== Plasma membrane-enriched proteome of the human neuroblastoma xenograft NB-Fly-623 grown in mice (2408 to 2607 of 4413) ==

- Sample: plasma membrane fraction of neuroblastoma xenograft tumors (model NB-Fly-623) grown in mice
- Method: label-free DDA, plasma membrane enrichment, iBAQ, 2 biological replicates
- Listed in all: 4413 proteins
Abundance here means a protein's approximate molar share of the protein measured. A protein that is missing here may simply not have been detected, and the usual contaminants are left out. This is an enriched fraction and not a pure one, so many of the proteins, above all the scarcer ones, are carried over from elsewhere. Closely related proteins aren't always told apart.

symbol	accession	protein_name	abundance (ppm)	found_in	annotated_in
FTL	P02792	Ferritin light chain	17	1/2	cytoplasmic vesicle and autophagosome
GYG1	P46976	Glycogenin-1	17	2/2	cytoplasm and nucleus
CP	P00450	Ceruloplasmin	17	2/2	secreted
CS	O75390	Citrate synthase, mitochondrial	17	2/2	mitochondrion
METTL13	Q8N6R0	eEF1A lysine and N-terminal methyltransferase	17	2/2	cytoplasm and nucleus
ARHGAP17	Q68EM7	Rho GTPase-activating protein 17	17	2/2	membrane and cytoplasm
GPN1	Q9HCN4	GPN-loop GTPase 1	17	2/2	cytoplasm and nucleus
TMOD2	Q9NZR1	Tropomodulin-2	17	2/2	cytoplasm and cytoskeleton
PRRC1	Q96M27	Protein PRRC1	17	2/2	Golgi and cytoplasm
SUCLA2	Q9P2R7	Succinate--CoA ligase [ADP-forming] subunit beta, mitochondrial	17	2/2	mitochondrion
EMC10	Q5UCC4	ER membrane protein complex subunit 10	17	1/2	endoplasmic reticulum and secreted
PRPS2	P11908	Ribose-phosphate pyrophosphokinase 2	17	2/2	
ERGIC2	Q96RQ1	Endoplasmic reticulum-Golgi intermediate compartment protein 2	17	2/2	endoplasmic reticulum and Golgi
BCAP29	Q9UHQ4	B-cell receptor-associated protein 29	17	2/2	endoplasmic reticulum
RBM4	Q9BWF3	RNA-binding protein 4	17	2/2	nucleus and nucleolus
SLC39A11	Q8N1S5	Zinc transporter ZIP11	17	2/2	cell membrane and nucleus
COX5A	P20674	Cytochrome c oxidase subunit 5A, mitochondrial	17	1/2	mitochondrion
CNOT2	Q9NZN8	CCR4-NOT transcription complex subunit 2	17	2/2	cytoplasm and nucleus
GSR	P00390	Glutathione reductase, mitochondrial	17	2/2	mitochondrion and cytoplasm
KLC4	Q9NSK0	Kinesin light chain 4	17	2/2	cytoplasm and cytoskeleton
KIFBP	Q96EK5	KIF-binding protein	17	2/2	cytoplasm and cytoskeleton
SUCLG1	P53597	Succinate--CoA ligase [ADP/GDP-forming] subunit alpha, mitochondrial	17	2/2	mitochondrion
EIF2S2	P20042	Eukaryotic translation initiation factor 2 subunit 2	17	2/2	cytoplasm and cytosol
UBE2G1	P62253	Ubiquitin-conjugating enzyme E2 G1	17	2/2	
AKR1C1	Q04828	Aldo-keto reductase family 1 member C1	17	2/2	cytoplasm and cytosol
EPS15	P42566	Epidermal growth factor receptor substrate 15	17	2/2	cytoplasm and cell membrane
DST	Q03001	Dystonin	17	2/2	cytoplasm and cytoskeleton
RELA	Q04206	Transcription factor p65	17	2/2	nucleus and cytoplasm
CRYZ	Q08257	Quinone oxidoreductase	17	2/2	cytoplasm
CBARP	Q8N350	Voltage-dependent calcium channel beta subunit-associated regulatory protein	17	2/2	cytoplasmic vesicle and secretory vesicle
PPM1L	Q5SGD2	Protein phosphatase 1L	17	2/2	membrane
PPP2R5D	Q14738	Serine/threonine-protein phosphatase 2A 56 kDa regulatory subunit delta isoform	17	2/2	cytoplasm and nucleus
EIF4A2	Q14240	Eukaryotic initiation factor 4A-II	17	1/2	
LMNB2	Q03252	Lamin-B2	17	2/2	nucleus
TOP2A	P11388	DNA topoisomerase 2-alpha	17	2/2	cytoplasm and nucleus
HNRNPUL2	Q1KMD3	Heterogeneous nuclear ribonucleoprotein U-like protein 2	17	2/2	nucleus
SNCG	O76070	Gamma-synuclein	17	2/2	cytoplasm and perinuclear region
COASY	Q13057	Bifunctional coenzyme A synthase	17	2/2	cytoplasm and mitochondrion
SLC41A3	Q96GZ6	Solute carrier family 41 member 3	17	2/2	mitochondrion
NCAPD2	Q15021	Condensin complex subunit 1	17	2/2	nucleus and cytoplasm
HEBP1	Q9NRV9	Heme-binding protein 1	17	2/2	cytoplasm
FNTA	P49354	Protein farnesyltransferase/geranylgeranyltransferase type-1 subunit alpha	17	2/2	
MAOB	P27338	Amine oxidase [flavin-containing] B	17	1/2	mitochondrion
AKR1A1	P14550	Aldo-keto reductase family 1 member A1	16	2/2	cytoplasm and cytosol
FGB	P02675	Fibrinogen beta chain	16	2/2	secreted
TUSC3	Q13454	Dolichyl-diphosphooligosaccharide--protein glycosyltransferase subunit TUSC3	16	2/2	endoplasmic reticulum
CCZ1/CCZ1B	P86791	Vacuolar fusion protein CCZ1 homolog	16	2/2	lysosome
COMTD1	Q86VU5	Catechol O-methyltransferase domain-containing protein 1	16	2/2	membrane
GSN	P06396	Gelsolin	16	2/2	cytoplasm and cytoskeleton
PGM1	P36871	Phosphoglucomutase-1	16	2/2	cytoplasm
S1PR2	O95136	Sphingosine 1-phosphate receptor 2	16	2/2	cell membrane
ATG4B	Q9Y4P1	Cysteine protease ATG4B	16	2/2	cytoplasm and cytosol
EFR3B	Q9Y2G0	Protein EFR3 homolog B	16	2/2	cell membrane and cytoplasm
GJC1	P36383	Gap junction gamma-1 protein	16	2/2	cell membrane and cell junction
CASP3	P42574	Caspase-3	16	2/2	cytoplasm
CAP2	P40123	Adenylyl cyclase-associated protein 2	16	2/2	cell membrane
VCL	P18206	Vinculin	16	2/2	cell membrane and cell junction
PCDHB10	Q9UN67	Protocadherin beta-10	16	2/2	cell membrane
VSTM2L	Q96N03	V-set and transmembrane domain-containing protein 2-like protein	16	2/2	
CNTN2	Q02246	Contactin-2	16	2/2	cell membrane
PRMT5	O14744	Protein arginine N-methyltransferase 5	16	2/2	cytoplasm and nucleus
PTRHD1	Q6GMV3	Putative peptidyl-tRNA hydrolase PTRHD1	16	1/2	
CYTH1	Q15438	Cytohesin-1	16	2/2	cell membrane and cytoplasm
TSFM	P43897	Elongation factor Ts, mitochondrial	16	2/2	mitochondrion
SEH1L	Q96EE3	Nucleoporin SEH1	16	2/2	chromosome and centromere
PDE12	Q6L8Q7	2',5'-phosphodiesterase 12	16	2/2	mitochondrion
SNRPE	P62304	Small nuclear ribonucleoprotein E	16	2/2	cytoplasm and cytosol
RBM14	Q96PK6	RNA-binding protein 14	16	2/2	nucleus and nucleolus
YES1	P07947	Tyrosine-protein kinase Yes	16	2/2	cell membrane and cytoplasm
SNAP29	O95721	Synaptosomal-associated protein 29	16	2/2	cytoplasm and Golgi
NAGK	Q9UJ70	N-acetyl-D-glucosamine kinase	16	2/2	
XXYLT1	Q8NBI6	Xyloside xylosyltransferase 1	16	2/2	endoplasmic reticulum
NEK9	Q8TD19	Serine/threonine-protein kinase Nek9	16	2/2	cytoplasm and nucleus
DDC	P20711	Aromatic-L-amino-acid decarboxylase	16	2/2	
AGPAT5	Q9NUQ2	1-acyl-sn-glycerol-3-phosphate acyltransferase epsilon	16	2/2	endoplasmic reticulum and nucleus
MFN2	O95140	Mitofusin-2	16	2/2	mitochondrion
LSG1	Q9H089	Large subunit GTPase 1 homolog	16	2/2	cytoplasm and endoplasmic reticulum
MPP1	Q00013	55 kDa erythrocyte membrane protein	16	2/2	cell membrane and cell projection
CRKL	P46109	Crk-like protein	16	2/2	
PLEKHH3	Q7Z736	Pleckstrin homology domain-containing family H member 3	16	2/2	
TMED5	Q9Y3A6	Transmembrane emp24 domain-containing protein 5	16	1/2	endoplasmic reticulum and Golgi
TVP23B/TVP23C	Q9NYZ1	Golgi apparatus membrane protein TVP23 homolog B	16	1/2	membrane
NEU3	Q9UQ49	Sialidase-3	16	2/2	cell membrane and membrane
CSNK1G1	Q9HCP0	Casein kinase I isoform gamma-1	16	2/2	cytoplasm
GRID1	Q9ULK0	Glutamate receptor ionotropic, delta-1	16	2/2	postsynaptic cell membrane
RRAGB	Q5VZM2	Ras-related GTP-binding protein B	16	2/2	cytoplasm and lysosome
STAU1	O95793	Double-stranded RNA-binding protein Staufen homolog 1	16	2/2	cytoplasm and rough endoplasmic reticulum
SLC4A8	Q2Y0W8	Electroneutral sodium bicarbonate exchanger 1	16	2/2	apical cell membrane and basolateral cell membrane
ZC3HAV1	Q7Z2W4	Zinc finger CCCH-type antiviral protein 1	15	2/2	cytoplasm and nucleus
CTPS1	P17812	CTP synthase 1	15	2/2	cytoplasm and cytosol
SVOP	Q8N4V2	Synaptic vesicle 2-related protein	15	2/2	cytoplasmic vesicle and secretory vesicle
SLC49A4	Q96SL1	Solute carrier family 49 member 4	15	2/2	lysosome
FBL	P22087	rRNA 2'-O-methyltransferase fibrillarin	15	2/2	nucleus and nucleolus
SHMT2	P34897	Serine hydroxymethyltransferase, mitochondrial	15	2/2	mitochondrion and cytoplasm
STAU2	Q9NUL3	Double-stranded RNA-binding protein Staufen homolog 2	15	2/2	cytoplasm and nucleus
DAAM1	Q9Y4D1	Disheveled-associated activator of morphogenesis 1	15	2/2	cytoplasm and cytoskeleton
PHOX2B	Q99453	Paired mesoderm homeobox protein 2B	15	2/2	nucleus
RMC1	Q96DM3	Regulator of MON1-CCZ1 complex	15	2/2	lysosome and late endosome membrane
FBXO7	Q9Y3I1	F-box only protein 7	15	2/2	cytoplasm and nucleus
KCTD12	Q96CX2	BTB/POZ domain-containing protein KCTD12	15	2/2	presynaptic cell membrane and postsynaptic cell membrane
COMMD5	Q9GZQ3	COMM domain-containing protein 5	15	1/2	cytoplasm and nucleus
STX18	Q9P2W9	Syntaxin-18	15	2/2	endoplasmic reticulum and Golgi
RNF13	O43567	E3 ubiquitin-protein ligase RNF13	15	2/2	endoplasmic reticulum and late endosome membrane
PLOD1	Q02809	Procollagen-lysine,2-oxoglutarate 5-dioxygenase 1	15	2/2	rough endoplasmic reticulum membrane
SORL1	Q92673	Sortilin-related receptor	15	2/2	Golgi and endosome membrane
SRSF1	Q07955	Serine/arginine-rich splicing factor 1	15	2/2	cytoplasm and nucleus
CUL2	Q13617	Cullin-2	15	2/2	nucleus
OSTF1	Q92882	Osteoclast-stimulating factor 1	15	2/2	cytoplasm
SPC24	Q8NBT2	Kinetochore protein Spc24	15	2/2	nucleus and chromosome
MYO1D	O94832	Unconventional myosin-Id	15	2/2	cytoplasm and perikaryon
LMNA	P02545	Prelamin-A/C	15	2/2	nucleus and nucleoplasm
PBK	Q96KB5	Lymphokine-activated killer T-cell-originated protein kinase	15	2/2	
MFSD6	Q6ZSS7	Major facilitator superfamily domain-containing protein 6	15	2/2	membrane
GID8	Q9NWU2	Glucose-induced degradation protein 8 homolog	15	2/2	cytoplasm and nucleus
CDC42EP4	Q9H3Q1	Cdc42 effector protein 4	15	2/2	endomembrane system and cytoplasm
ARFGAP1	Q8N6T3	ADP-ribosylation factor GTPase-activating protein 1	15	2/2	cytoplasm and Golgi
RFC5	P40937	Replication factor C subunit 5	15	2/2	nucleus
CCDC124	Q96CT7	Coiled-coil domain-containing protein 124	15	2/2	cytoplasm and cytoskeleton
ARMC6	Q6NXE6	Armadillo repeat-containing protein 6	15	2/2	
EXOC2	Q96KP1	Exocyst complex component 2	15	2/2	midbody and midbody ring
GMPS	P49915	GMP synthase [glutamine-hydrolyzing]	15	2/2	cytoplasm and cytosol
PDHB	P11177	Pyruvate dehydrogenase E1 component subunit beta, mitochondrial	15	2/2	mitochondrion
ORAI2	Q96SN7	Protein orai-2	15	1/2	cell membrane
STRN	O43815	Striatin	15	2/2	cytoplasm and membrane
C1orf226	A1L170	Uncharacterized protein C1orf226	15	1/2	
C6orf47	O95873	Uncharacterized protein C6orf47	15	2/2	
SCRN3	Q0VDG4	Secernin-3	15	2/2	
FYCO1	Q9BQS8	FYVE and coiled-coil domain-containing protein 1	15	2/2	cytoplasmic vesicle and autophagosome
APPL2	Q8NEU8	DCC-interacting protein 13-beta	15	2/2	early endosome membrane and nucleus
TRIM59	Q8IWR1	Tripartite motif-containing protein 59	15	2/2	endoplasmic reticulum
RHBDD1	Q8TEB9	Rhomboid-related protein 4	15	2/2	endoplasmic reticulum and mitochondrion
AGAP3	Q96P47	Arf-GAP with GTPase, ANK repeat and PH domain-containing protein 3	15	2/2	cytoplasm
NELFB	Q8WX92	Negative elongation factor B	15	2/2	nucleus
CAB39	Q9Y376	Calcium-binding protein 39	15	2/2	cytoplasm
C17orf75	Q9HAS0	Protein Njmu-R1	15	2/2	Golgi and cytoplasmic vesicle
BAG5	Q9UL15	BAG family molecular chaperone regulator 5	15	2/2	
PAAF1	Q9BRP4	Proteasomal ATPase-associated factor 1	15	2/2	
PDCL3	Q9H2J4	Phosducin-like protein 3	15	2/2	cytoplasm and perinuclear region
AMFR	Q9UKV5	E3 ubiquitin-protein ligase AMFR	15	2/2	endoplasmic reticulum
PSENEN	Q9NZ42	Gamma-secretase subunit PEN-2	14	1/2	endoplasmic reticulum and Golgi
RUNDC1	Q96C34	RUN domain-containing protein 1	14	2/2	
ERBIN	Q96RT1	Erbin	14	2/2	cell junction and hemidesmosome
SCD5	Q86SK9	Stearoyl-CoA desaturase 5	14	2/2	endoplasmic reticulum
MARK3	P27448	MAP/microtubule affinity-regulating kinase 3	14	2/2	cell membrane and cell projection
WDR26	Q9H7D7	WD repeat-containing protein 26	14	2/2	cytoplasm and nucleus
ZNRD2	O60232	Protein ZNRD2	14	2/2	cytoplasm
G3BP2	Q9UN86	Ras GTPase-activating protein-binding protein 2	14	2/2	cytoplasm and stress granule
ADAM17	P78536	Disintegrin and metalloproteinase domain-containing protein 17	14	2/2	cell membrane
RRAGC	Q9HB90	Ras-related GTP-binding protein C	14	2/2	cytoplasm and nucleus
SLC16A3	O15427	Monocarboxylate transporter 4	14	2/2	cell membrane and basolateral cell membrane
GALNT16	Q8N428	Polypeptide N-acetylgalactosaminyltransferase 16	14	2/2	Golgi
ZC3HAV1L	Q96H79	Zinc finger CCCH-type antiviral protein 1-like	14	2/2	
RNASEH2B	Q5TBB1	Ribonuclease H2 subunit B	14	2/2	nucleus
MT-CO2	P00403	Cytochrome c oxidase subunit 2	14	1/2	mitochondrion
KLHL13	Q9P2N7	Kelch-like protein 13	14	2/2	
TMEM59	Q9BXS4	Transmembrane protein 59	14	2/2	late endosome membrane and lysosome
MAGEA10	P43363	Melanoma-associated antigen 10	14	2/2	nucleus
GALK1	P51570	Galactokinase	14	2/2	
OAT	P04181	Ornithine aminotransferase, mitochondrial	14	2/2	mitochondrion
RANBP3	Q9H6Z4	Ran-binding protein 3	14	2/2	cytoplasm and nucleus
SLC26A2	P50443	Sulfate transporter	14	2/2	cell membrane and apical cell membrane
MAP4	P27816	Microtubule-associated protein 4	14	2/2	cytoplasm and cytoskeleton
USP48	Q86UV5	Ubiquitin carboxyl-terminal hydrolase 48	14	2/2	cytoplasm and nucleus
TENM4	Q6N022	Teneurin-4	14	2/2	cell membrane and cell projection
ECHS1	P30084	Enoyl-CoA hydratase, mitochondrial	14	2/2	mitochondrion
SLC27A1	Q6PCB7	Long-chain fatty acid transport protein 1	14	2/2	cell membrane and endomembrane system
MX2	P20592	Interferon-induced GTP-binding protein Mx2	14	2/2	cytoplasm and nucleus
C11orf98	E9PRG8	Uncharacterized protein C11orf98	14	1/2	
PCDHB2	Q9Y5E7	Protocadherin beta-2	14	2/2	cell membrane
WDR11	Q9BZH6	WD repeat-containing protein 11	14	2/2	cytoplasm and cytoskeleton
CLCN4	P51793	H(+)/Cl(-) exchange transporter 4	14	2/2	early endosome membrane and late endosome membrane
ADAM22	Q9P0K1	Disintegrin and metalloproteinase domain-containing protein 22	14	2/2	cell membrane and cell projection
CHD4	Q14839	Chromodomain-helicase-DNA-binding protein 4	14	2/2	nucleus and cytoplasm
ABHD6	Q9BV23	Monoacylglycerol lipase ABHD6	14	2/2	late endosome membrane and lysosome
SLC30A7	Q8NEW0	Zinc transporter 7	14	2/2	Golgi and cytoplasmic vesicle
FAM163A	Q96GL9	Protein FAM163A	14	2/2	membrane
SLC25A22	Q9H936	Mitochondrial glutamate carrier 1	14	2/2	mitochondrion
NUDT15	Q9NV35	Nucleotide triphosphate diphosphatase NUDT15	14	2/2	
USP29	Q9HBJ7	Ubiquitin carboxyl-terminal hydrolase 29	14	1/2	cytoplasm and perinuclear region
PCDHB11	Q9Y5F2	Protocadherin beta-11	14	2/2	cell membrane
PTGES2	Q9H7Z7	Prostaglandin E synthase 2	14	2/2	Golgi and cytoplasm
UBLCP1	Q8WVY7	Ubiquitin-like domain-containing CTD phosphatase 1	14	2/2	nucleus
CD163	Q86VB7	Scavenger receptor cysteine-rich type 1 protein M130	14	2/2	secreted and cell membrane
MAP2K6	P52564	Dual specificity mitogen-activated protein kinase kinase 6	14	2/2	nucleus and cytoplasm
NCOA7	Q8NI08	Nuclear receptor coactivator 7	14	2/2	nucleus
GPAA1	O43292	GPI-anchor transamidase component GPAA1	14	1/2	endoplasmic reticulum
TIMM9	Q9Y5J7	Mitochondrial import inner membrane translocase subunit Tim9	14	2/2	mitochondrion
ECD	O95905	Protein ecdysoneless homolog	14	2/2	cytoplasm and nucleus
TIMM44	O43615	Mitochondrial import inner membrane translocase subunit TIM44	14	2/2	mitochondrion
PPP1R9B	Q96SB3	Neurabin-2	14	2/2	cytoplasm and cytoskeleton
HINT2	Q9BX68	Adenosine 5'-monophosphoramidase HINT2	14	2/2	mitochondrion
OLFM1	Q99784	Noelin	14	2/2	secreted and synapse
RNF167	Q9H6Y7	E3 ubiquitin-protein ligase RNF167	14	1/2	lysosome and endosome membrane
TIMP1	P01033	Metalloproteinase inhibitor 1	14	2/2	secreted
TMEM147	Q9BVK8	BOS complex subunit TMEM147	14	2/2	endoplasmic reticulum and nucleus
ICMT	O60725	Protein-S-isoprenylcysteine O-methyltransferase	14	1/2	endoplasmic reticulum
RPS6KA3	P51812	Ribosomal protein S6 kinase alpha-3	14	2/2	nucleus and cytoplasm
TNFRSF19	Q9NS68	Tumor necrosis factor receptor superfamily member 19	14	2/2	membrane
PXYLP1	Q8TE99	2-phosphoxylose phosphatase 1	14	2/2	Golgi
AP3B2	Q13367	AP-3 complex subunit beta-2	14	2/2	cytoplasmic vesicle and clathrin-coated vesicle membrane